Proteins co-purifying with GFP-tagged TPX2 from human U2OS cells

GFP-tagged TPX2 was transiently expressed in human U2OS osteosarcoma cells and pulled down with anti-GFP beads. Cells expressing GFP alone served as the background control. TPX2 is best known as a mitotic spindle protein that activates Aurora kinase A. Here it was studied as a partner of PARP1, the enzyme that poly-ADP-ribosylates chromatin proteins at DNA damage and stressed replication forks.

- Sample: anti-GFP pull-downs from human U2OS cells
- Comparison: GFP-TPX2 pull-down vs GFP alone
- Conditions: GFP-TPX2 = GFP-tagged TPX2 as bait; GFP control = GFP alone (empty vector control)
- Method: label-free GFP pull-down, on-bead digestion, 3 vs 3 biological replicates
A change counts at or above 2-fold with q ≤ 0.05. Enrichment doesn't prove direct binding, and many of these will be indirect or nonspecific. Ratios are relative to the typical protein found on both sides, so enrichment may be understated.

Of 707 proteins compared, 177 were enriched.

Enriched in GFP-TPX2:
symbol	description	factor	same_direction_in
TPX2	Targeting protein for Xklp2	7000-fold	3/3
TOP2A	DNA topoisomerase 2-alpha	3200-fold	3/3
PARP1	Poly [ADP-ribose] polymerase 1	140-fold	3/3
XRCC5	X-ray repair cross-complementing protein 5	45-fold	3/3
HSPA1B/HSPA1A	Heat shock 70 kDa protein 1B	42-fold	3/3
H3C15	Histone H3.2	35-fold	3/3
H2AZ2/H2AZ1	Histone H2A.V	23-fold	3/3
H2BC14/H2BC15/H2BC9/…	Histone H2B type 1-M	19-fold	3/3
LMNB1	Lamin-B1	19-fold	3/3
XRCC6	X-ray repair cross-complementing protein 6	18-fold	3/3
H2AC14/H2AC12/H2AJ/…	Histone H2A type 1-J	18-fold	3/3
VCP	Transitional endoplasmic reticulum ATPase	13-fold	3/3
H1-2	Histone H1.2	8.9-fold	3/3
LMNA	Prelamin-A/C	8.8-fold	3/3
H4C1	Histone H4	6.9-fold	3/3
H1-1	Histone H1.1	6.7-fold	3/3
HSPA8	Heat shock cognate 71 kDa protein	6-fold	3/3
PSMC2	26S proteasome regulatory subunit 7	6-fold	3/3
RPL28	Large ribosomal subunit protein eL28	6-fold	3/3
PSMC4	26S proteasome regulatory subunit 6B	5.4-fold	3/3
POLR2B	DNA-directed RNA polymerase II subunit RPB2	5.3-fold	3/3
PSMC1	26S proteasome regulatory subunit 4	5.1-fold	3/3
RPA2	Replication protein A 32 kDa subunit	4.6-fold	3/3
RPS27A	Ubiquitin-ribosomal protein eS31 fusion protein	4.5-fold	3/3
RPL31	Large ribosomal subunit protein eL31	4.1-fold	3/3
PSMC3	26S proteasome regulatory subunit 6A	3.7-fold	3/3
PSMC6	26S proteasome regulatory subunit 10B	3.3-fold	3/3
RPL24	Large ribosomal subunit protein eL24	3.2-fold	3/3
AP2B1/AP1B1	AP-2 complex subunit beta	3.1-fold	3/3
PSMC5	26S proteasome regulatory subunit 8	3.1-fold	3/3
STAU1	Double-stranded RNA-binding protein Staufen homolog 1	3.1-fold	3/3
HNRNPU	Heterogeneous nuclear ribonucleoprotein U	3.1-fold	3/3
RPA1	Replication protein A 70 kDa DNA-binding subunit	3-fold	3/3
RPL10	Large ribosomal subunit protein uL16	3-fold	3/3
RPS9	Small ribosomal subunit protein uS4	2.9-fold	3/3
LMNB2	Lamin-B2	2.9-fold	3/3
RPS8	Small ribosomal subunit protein eS8	2.8-fold	3/3
RPS6	Small ribosomal subunit protein eS6	2.8-fold	3/3
RPS4X	Small ribosomal subunit protein eS4, X isoform	2.8-fold	3/3
RPL19	Large ribosomal subunit protein eL19	2.7-fold	3/3
RPL35A	Large ribosomal subunit protein eL33	2.7-fold	3/3
YBX1	Y-box-binding protein 1	2.6-fold	3/3
RPL35	Large ribosomal subunit protein uL29	2.6-fold	3/3
RPL17	Large ribosomal subunit protein uL22	2.6-fold	3/3
RPS23	Small ribosomal subunit protein uS12	2.5-fold	3/3
RPL18	Large ribosomal subunit protein eL18	2.5-fold	3/3
RPL26/RPL26L1	Large ribosomal subunit protein uL24	2.5-fold	3/3
SUPT16H	FACT complex subunit SPT16	2.4-fold	3/3
DIMT1	Dimethyladenosine transferase	2.4-fold	3/3
ILF3	Interleukin enhancer-binding factor 3	2.4-fold	3/3
RPL8	Large ribosomal subunit protein uL2	2.4-fold	3/3
PABPC1	Polyadenylate-binding protein 1	2.4-fold	3/3
RPL18A	Large ribosomal subunit protein eL20	2.4-fold	3/3
RPS3A	Small ribosomal subunit protein eS1	2.4-fold	3/3
RPS2	Small ribosomal subunit protein uS5	2.4-fold	3/3
RPL23A	Large ribosomal subunit protein uL23	2.3-fold	3/3
DDX5	Probable ATP-dependent RNA helicase DDX5	2.3-fold	3/3
RPL29	Large ribosomal subunit protein eL29	2.3-fold	3/3
DDX1	ATP-dependent RNA helicase DDX1	2.3-fold	3/3
DHX9	ATP-dependent RNA helicase A	2.3-fold	3/3
RPL27	Large ribosomal subunit protein eL27	2.3-fold	3/3
RPA3	Replication protein A 14 kDa subunit	2.3-fold	3/3
MRPS23	Small ribosomal subunit protein mS23	2.2-fold	3/3
RPL15	Large ribosomal subunit protein eL15	2.2-fold	3/3
RPS13	Small ribosomal subunit protein uS15	2.2-fold	3/3
RPS26/RPS26P11	Small ribosomal subunit protein eS26	2.2-fold	3/3
RPL23	Large ribosomal subunit protein uL14	2.2-fold	3/3
ATAD3A/ATAD3B	ATPase family AAA domain-containing protein 3A	2.1-fold	3/3
CSE1L	Exportin-2	2.1-fold	3/3
MKI67	Proliferation marker protein Ki-67	2.1-fold	3/3
RPL36	Large ribosomal subunit protein eL36	2.1-fold	3/3
RPL32	Large ribosomal subunit protein eL32	2.1-fold	3/3
RPL7A	Large ribosomal subunit protein eL8	2.1-fold	3/3
RPL4	Large ribosomal subunit protein uL4	2.1-fold	3/3
RPL34	Large ribosomal subunit protein eL34	2.1-fold	3/3
RPS24	Small ribosomal subunit protein eS24	2.1-fold	3/3
DNAJA1	DnaJ homolog subfamily A member 1	2.1-fold	3/3
RPL13	Large ribosomal subunit protein eL13	2-fold	3/3
RPL6	Large ribosomal subunit protein eL6	2-fold	3/3
TRIM28	Transcription intermediary factor 1-beta	2-fold	3/3
RPL21	Large ribosomal subunit protein eL21	2-fold	3/3
RPL7	Large ribosomal subunit protein uL30	2-fold	3/3
DDX3X/DDX3Y	ATP-dependent RNA helicase DDX3X	2-fold	3/3

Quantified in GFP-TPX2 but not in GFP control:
gene	description	replicates_detected
PARP2	Poly [ADP-ribose] polymerase 2	3/3
CHD1L	Chromodomain-helicase-DNA-binding protein 1-like	3/3
LIG3	DNA ligase 3	3/3
RFC1	Replication factor C subunit 1	3/3
H2BC21/H2BC3/H2BC17/…	Histone H2B type 2-E	3/3
TOP2B	DNA topoisomerase 2-beta	3/3
HSPA6	Heat shock 70 kDa protein 6	3/3
HLTF	Helicase-like transcription factor	3/3
TP53BP1	TP53-binding protein 1	3/3
XRCC1	DNA repair protein XRCC1	3/3
TOP1	DNA topoisomerase 1	3/3
RFC5	Replication factor C subunit 5	3/3
RFC2	Replication factor C subunit 2	3/3
KIFC2	Kinesin-like protein KIFC2	3/3
EMD	Emerin	3/3
BANF1	Barrier-to-autointegration factor	3/3
SMARCA5	SWI/SNF-related matrix-associated actin-dependent regulator of chromatin subfamily A member 5	3/3
H2AC6/H2AC25/H2AC4	Histone H2A type 1-C	3/3
CGAS	Cyclic GMP-AMP synthase	3/3
NSFL1C	NSFL1 cofactor p47	3/3
HSPA4	Heat shock 70 kDa protein 4	3/3
MDC1	Mediator of DNA damage checkpoint protein 1	3/3
POLB	DNA polymerase beta	3/3
PNN	Pinin	3/3
HSPH1	Heat shock protein 105 kDa	3/3
EIF2S2	Eukaryotic translation initiation factor 2 subunit 2	3/3
HUWE1	E3 ubiquitin-protein ligase HUWE1	3/3
SQSTM1	Sequestosome-1	3/3
TFAM	Transcription factor A, mitochondrial	3/3
RSF1	Remodeling and spacing factor 1	3/3
KIF4A	Chromosome-associated kinesin KIF4A	3/3
RNPS1	RNA-binding protein with serine-rich domain 1	3/3
AP2A1	AP-2 complex subunit alpha-1	3/3
EIF2AK2	Interferon-induced, double-stranded RNA-activated protein kinase	3/3
DYNLL1/DYNLL2	Dynein light chain 1, cytoplasmic	3/3
ANLN	Anillin	3/3
ACIN1	Apoptotic chromatin condensation inducer in the nucleus	3/3
PTGES3	Prostaglandin E synthase 3	3/3
PSMD1	26S proteasome non-ATPase regulatory subunit 1	3/3
IFI16	Gamma-interferon-inducible protein 16	3/3
RPL39P5/RPL39	Putative ribosomal protein eL39-like 5	3/3
ZC3HAV1	Zinc finger CCCH-type antiviral protein 1	3/3
MAGOH/MAGOHB	Protein mago nashi homolog	3/3
RUNX1	Runt-related transcription factor 1	3/3
XPC	DNA repair protein complementing XP-C cells	3/3
RFC3	Replication factor C subunit 3	3/3
PABPC4	Polyadenylate-binding protein 4	3/3
PSMD7	26S proteasome non-ATPase regulatory subunit 7	3/3
RBMX	RNA-binding motif protein, X chromosome	3/3
BAG2	BAG family molecular chaperone regulator 2	3/3
CENPF	Centromere protein F	3/3
SYNCRIP	Heterogeneous nuclear ribonucleoprotein Q	3/3
NXF1	Nuclear RNA export factor 1	3/3
ACTL6A	Actin-like protein 6A	3/3
ALYREF	THO complex subunit 4	3/3
MACROH2A2	Core histone macro-H2A.2	3/3
DHX30	ATP-dependent RNA helicase DHX30	3/3
RBBP4/RBBP7	Histone-binding protein RBBP4	3/3
FAM98A	Protein FAM98A	3/3
FTSJ3	pre-rRNA 2'-O-ribose RNA methyltransferase FTSJ3	3/3
HDAC2	Histone deacetylase 2	3/3
DDX18	ATP-dependent RNA helicase DDX18	3/3
CAVIN1	Caveolae-associated protein 1	3/3
CMAS	N-acylneuraminate cytidylyltransferase	3/3
BAZ1A	Bromodomain adjacent to zinc finger domain protein 1A	3/3
TDP1	Tyrosyl-DNA phosphodiesterase 1	3/3
PRKCA	Protein kinase C alpha type	3/3
PRPF19	Pre-mRNA-processing factor 19	3/3
CDC27	Cell division cycle protein 27 homolog	3/3
SLC2A1	Solute carrier family 2, facilitated glucose transporter member 1	3/3
MRPS7	Small ribosomal subunit protein uS7m	3/3
TIAL1	Nucleolysin TIAR	3/3
ELAVL1	ELAV-like protein 1	3/3
DDX39B	Spliceosome RNA helicase DDX39B	3/3
PSMD12	26S proteasome non-ATPase regulatory subunit 12	3/3
PRKCI	Protein kinase C iota type	3/3
AGRN	Agrin	3/3
H1-5	Histone H1.5	3/3
PGAM5	Serine/threonine-protein phosphatase PGAM5, mitochondrial	3/3
RSL1D1	Ribosomal L1 domain-containing protein 1	3/3
HNRNPLL	Heterogeneous nuclear ribonucleoprotein L-like	3/3
EIF3D	Eukaryotic translation initiation factor 3 subunit D	3/3
ERLIN1/ERLIN2	Erlin-1	3/3
NMD3	60S ribosomal export protein NMD3	3/3
IQGAP1	Ras GTPase-activating-like protein IQGAP1	3/3
SMARCC1/SMARCC2	SWI/SNF complex subunit SMARCC1	3/3
CHD2	Chromodomain-helicase-DNA-binding protein 2	3/3
ABCF2	ATP-binding cassette sub-family F member 2	3/3
PRKRA	Interferon-inducible double-stranded RNA-dependent protein kinase activator A	3/3
ZNF816/ZNF525/ZNF761/…	Zinc finger protein 816	3/3
IFT25	Intraflagellar transport protein 25 homolog	3/3
AP2M1	AP-2 complex subunit mu	3/3
GNPNAT1	Glucosamine 6-phosphate N-acetyltransferase	3/3
ST13/ST13P4/ST13P5	Hsc70-interacting protein	3/3

Besides the bait, the most enriched partners are DNA topoisomerase 2-alpha and PARP1, followed by Ku80, Hsp70 and core histones. Several DNA repair factors were detected only with TPX2, including PARP2, CHD1L, LIG3, XRCC1, 53BP1, TOP2B and RFC subunits, alongside the Ku70/Ku80 heterodimer. The bait was overexpressed, and the Hsp70 chaperones and proteasome ATPase subunits that are also enriched commonly bind overexpressed proteins, so they may not reflect a specific function.